SNAP25 – Synaptosomal-associated protein 25 in Bos taurus

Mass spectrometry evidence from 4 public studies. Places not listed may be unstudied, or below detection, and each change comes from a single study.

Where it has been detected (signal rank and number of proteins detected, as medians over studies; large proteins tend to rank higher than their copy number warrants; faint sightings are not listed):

• cerebral cortex — no. 60 of 1200 (1 study)
• arcuate nucleus — no. 210 of 4300 (1 study)
• anterior pituitary — no. 1800 of 3800 (1 study)

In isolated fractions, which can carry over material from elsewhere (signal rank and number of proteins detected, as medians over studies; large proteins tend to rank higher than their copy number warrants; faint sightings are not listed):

• rod outer segments, membranes — no. 86 of 2900 (1 study)